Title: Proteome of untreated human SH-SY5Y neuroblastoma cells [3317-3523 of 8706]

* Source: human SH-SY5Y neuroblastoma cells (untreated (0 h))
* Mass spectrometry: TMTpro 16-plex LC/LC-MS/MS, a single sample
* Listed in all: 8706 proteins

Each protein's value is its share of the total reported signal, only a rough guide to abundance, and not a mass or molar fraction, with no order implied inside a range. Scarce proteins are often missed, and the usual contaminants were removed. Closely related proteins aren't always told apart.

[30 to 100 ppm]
Gene name	Protein name
AAMDC	Mth938 domain-containing protein
ABHD10	Palmitoyl-protein thioesterase ABHD10, mitochondrial
AKT3	RAC-gamma serine/threonine-protein kinase
ALG11	GDP-Man:Man(3)GlcNAc(2)-PP-Dol alpha-1,2-mannosyltransferase
ALG9	Alpha-1,2-mannosyltransferase ALG9
AP3S1	AP-3 complex subunit sigma-1
ARAF	Serine/threonine-protein kinase A-Raf
ARHGAP12	Rho GTPase-activating protein 12
ARHGEF12	Rho guanine nucleotide exchange factor 12
ARMCX3	Armadillo repeat-containing X-linked protein 3
ATP2C1	Calcium-transporting ATPase type 2C member 1
BAG2	BAG family molecular chaperone regulator 2
BCOR	BCL-6 corepressor
BCOR-RARA	BCL6 corepressor/retinoic acid receptor alpha fusion protein
BICD1	Protein bicaudal D homolog 1
BIN1	Myc box-dependent-interacting protein 1
BRAT1	Integrator complex assembly factor BRAT1
BRD2	Bromodomain-containing protein 2
CAMSAP1	Calmodulin-regulated spectrin-associated protein 1
CBX2	Chromobox protein homolog 2
CDC16	Cell division cycle protein 16 homolog
CDC42	Cell division control protein 42 homolog
CDCA8	Borealin
CDKN2AIPNL	CDKN2AIP N-terminal-like protein
CENPC	Centromere protein C
CENPC_68411093_781aa	
COQ8A	Atypical kinase COQ8A, mitochondrial
CREBBP	CREB-binding protein
CRTC1	CREB-regulated transcription coactivator 1
CTAGE6	cTAGE family member 6
CTU1	Cytoplasmic tRNA 2-thiolation protein 1
CWC22	Pre-mRNA-splicing factor CWC22 homolog
CWC25	Pre-mRNA-splicing factor CWC25 homolog
CYB5B	Cytochrome b5 type B
D7RF68	AGTRAP-BRAF fusion protein
DAXX	Death domain-associated protein 6
DDX49	Probable ATP-dependent RNA helicase DDX49
DICER1	Endoribonuclease Dicer
DIP2B	Disco-interacting protein 2 homolog B
DKFZp434N101	Phosphoinositide phospholipase C
DKFZp451C205	GrpE protein homolog
DMXL2	DmX-like protein 2
DNAAF5	Dynein axonemal assembly factor 5
DNMT3B	DNA (cytosine-5)-methyltransferase 3B
DOCK8-AS1	Uncharacterized protein DOCK8-AS1
DTD1	D-aminoacyl-tRNA deacylase 1
EDC3	Enhancer of mRNA-decapping protein 3
ELMO1	Engulfment and cell motility protein 1
EMC2	ER membrane protein complex subunit 2
EP300	Histone acetyltransferase p300
EPHB3	Ephrin type-B receptor 3
ERI1	3'-5' exoribonuclease 1
EXOC6B	Exocyst complex component 6B
EXOSC2	Exosome complex component RRP4
FAF1	FAS-associated factor 1
FRG1	Protein FRG1
GAK	Cyclin-G-associated kinase
GAPVD1	GTPase-activating protein and VPS9 domain-containing protein 1
GEMIN5	Gem-associated protein 5
GEMIN8	Gem-associated protein 8
GET3	ATPase GET3
GLUL	Glutamine synthetase
HECTD3	E3 ubiquitin-protein ligase HECTD3
HECTD4	Probable E3 ubiquitin-protein ligase HECTD4
HMBOX1	Homeobox-containing protein 1
IGSF8	Immunoglobulin superfamily member 8
IMP4	U3 small nucleolar ribonucleoprotein protein IMP4
INF2	Inverted formin-2
ING2	Inhibitor of growth protein 2
INTS6	Integrator complex subunit 6
IQSEC1	IQ motif and SEC7 domain-containing protein 1
ISG20L2	Interferon-stimulated 20 kDa exonuclease-like 2
ISYNA1	Inositol-3-phosphate synthase 1
JAKMIP1	Janus kinase and microtubule-interacting protein 1
KBTBD11	Kelch repeat and BTB domain-containing protein 11
KIAA0319L	Dyslexia-associated protein KIAA0319-like protein
KIF1B	Kinesin-like protein KIF1B
KIF23	Kinesin-like protein KIF23
KPNA5	Importin subunit alpha-6
KPNA6	Importin subunit alpha-7
KRI1	Protein KRI1 homolog
LAMTOR2	Ragulator complex protein LAMTOR2
LIMS1	LIM and senescent cell antigen-like-containing domain protein 1
MAP4K5	Mitogen-activated protein kinase kinase kinase kinase 5
MAPK8IP3	C-Jun-amino-terminal kinase-interacting protein 3
MAPKAPK2	MAP kinase-activated protein kinase 2
MARK1	Serine/threonine-protein kinase MARK1
MFF	Mitochondrial fission factor
MIA2	Melanoma inhibitory activity protein 2
MINPP1	Multiple inositol polyphosphate phosphatase 1
MMS19	MMS19 nucleotide excision repair protein homolog
MMTAG2	Multiple myeloma tumor-associated protein 2
MPDZ	Multiple PDZ domain protein
MRPS10	Small ribosomal subunit protein uS10m
MRPS7	Small ribosomal subunit protein uS7m
MRPS9	Small ribosomal subunit protein uS9m
MSANTD2	Myb/SANT-like DNA-binding domain-containing protein 2
MVD	Diphosphomevalonate decarboxylase
MYO1D	Unconventional myosin-Id
NAE1	NEDD8-activating enzyme E1 regulatory subunit
NCOA6	Nuclear receptor coactivator 6
NDUFS8	NADH dehydrogenase [ubiquinone] iron-sulfur protein 8, mitochondrial
NEGR1	Neuronal growth regulator 1
NELFB	Negative elongation factor B
NPTN	Neuroplastin
NSMCE2	E3 SUMO-protein ligase NSE2
NT5C2	Cytosolic purine 5'-nucleotidase
NT5DC3	5'-nucleotidase domain-containing protein 3
NUDT9	ADP-ribose pyrophosphatase, mitochondrial
NUP85	Nuclear pore complex protein Nup85
OSBP	Oxysterol-binding protein 1
PARP2	Poly [ADP-ribose] polymerase 2
PCYT1A	Choline-phosphate cytidylyltransferase A
PCYT2	Ethanolamine-phosphate cytidylyltransferase
PDE3B	cGMP-inhibited 3',5'-cyclic phosphodiesterase 3B
PKP2	Plakophilin-2
PLXNB2	Plexin-B2
PNP	Purine nucleoside phosphorylase
PNPO	Pyridoxine-5'-phosphate oxidase
POFUT1	GDP-fucose protein O-fucosyltransferase 1
POLD2	DNA polymerase delta subunit 2
POLR3B	DNA-directed RNA polymerase III subunit RPC2
PPFIA3	Liprin-alpha-3
PPIL2	RING-type E3 ubiquitin-protein ligase PPIL2
PPP4R1	Serine/threonine-protein phosphatase 4 regulatory subunit 1
PRPF18	Pre-mRNA-splicing factor 18
PRR11	Proline-rich protein 11
PRR36	Proline-rich protein 36
PTGR3	Prostaglandin reductase 3
PUS3	tRNA pseudouridine(38/39) synthase
PUS7	Pseudouridylate synthase 7 homolog
Q59FC9	Enigma homolog
RAB22A	Ras-related protein Rab-22A
RAB33A	Ras-related protein Rab-33A
RAB33B	Ras-related protein Rab-33B
RALGAPB	Ral GTPase-activating protein subunit beta
RAP1GDS1	Rap1 GTPase-GDP dissociation stimulator 1
REEP3	Receptor expression-enhancing protein 3
RFX5	DNA-binding protein RFX5
RHOC	Rho-related GTP-binding protein RhoC
RHPN2P1	Putative rhophilin-2-like protein RHPN2P1
RNF113A	E3 ubiquitin-protein ligase RNF113A
RPS6KA3	Ribosomal protein S6 kinase alpha-3
RPUSD4	Pseudouridylate synthase RPUSD4, mitochondrial
RRM2	Ribonucleoside-diphosphate reductase subunit M2
SBF1	Myotubularin-related protein 5
SCAF11	Protein SCAF11
SDAD1	Protein SDA1 homolog
SEC63	Translocation protein SEC63 homolog
SEPHS2	Selenide, water dikinase 2
SEPTIN10	Septin-10
SERPINB6	Serpin B6
SH3BP1	SH3 domain-binding protein 1
SHTN1	Shootin-1
SIPA1L3	Signal-induced proliferation-associated 1-like protein 3
SIRT2	NAD-dependent protein deacetylase sirtuin-2
SLC16A1	Monocarboxylate transporter 1
SLC7A1	High affinity cationic amino acid transporter 1
SMARCAD1	SWI/SNF-related matrix-associated actin-dependent regulator of chromatin subfamily A containing DEAD/H box 1
SMN1	Survival motor neuron protein
SNCA	Alpha-synuclein
SNTB2	Beta-2-syntrophin
SNX2	Sorting nexin-2
SNX4	Sorting nexin-4
SRSF12	Serine/arginine-rich splicing factor 12
SSR4	Translocon-associated protein subunit delta
STAU2	Double-stranded RNA-binding protein Staufen homolog 2
STXBP3	Syntaxin-binding protein 3
SYF2	Pre-mRNA-splicing factor SYF2
SYNRG	Synergin gamma
SZRD1	SUZ RNA-binding domain-containing
TAF9B	Transcription initiation factor TFIID subunit 9B
TANC2	Protein TANC2
TBL1Y	F-box-like/WD repeat-containing protein TBL1Y
TGFBRAP1	Transforming growth factor-beta receptor-associated protein 1
THOC5	THO complex subunit 5
THUMPD1	THUMP domain-containing protein 1
THUMPD3	tRNA (guanine(6)-N(2))-methyltransferase THUMP3
TIMM50	Mitochondrial import inner membrane translocase subunit TIM50
TLE5	TLE family member 5
TMEM87A	Transmembrane protein 87A
TMTC4	Protein O-mannosyl-transferase TMTC4
TOR1B	Torsin-1B
TRAPPC13	Trafficking protein particle complex subunit 13
TRMT6	tRNA (adenine(58)-N(1))-methyltransferase non-catalytic subunit TRM6
TRMT61A	tRNA (adenine(58)-N(1))-methyltransferase catalytic subunit TRMT61A
TSFM	Elongation factor Ts, mitochondrial
TSNAX	Translin-associated protein X
TUSC3	Dolichyl-diphosphooligosaccharide--protein glycosyltransferase subunit TUSC3
TUT4	Terminal uridylyltransferase 4
TXNL1	Thioredoxin-like protein 1
UBE2R2	Ubiquitin-conjugating enzyme E2 R2
USP34	Ubiquitin carboxyl-terminal hydrolase 34
USP48	Ubiquitin carboxyl-terminal hydrolase 48
USP8	Ubiquitin carboxyl-terminal hydrolase 8
UTP11	Probable U3 small nucleolar RNA-associated protein 11
UTP25	U3 small nucleolar RNA-associated protein 25 homolog
VPS33A	Vacuolar protein sorting-associated protein 33A
WASH2P	WAS protein family homolog 2
WDR46	WD repeat-containing protein 46
WRNIP1	ATPase WRNIP1
XRCC4	DNA repair protein XRCC4
YTHDF1	YTH domain-containing family protein 1
ZCCHC3	Zinc finger CCHC domain-containing protein 3
ZNF281	Zinc finger protein 281
ZNF346	Zinc finger protein 346
ZNF714	Zinc finger protein 714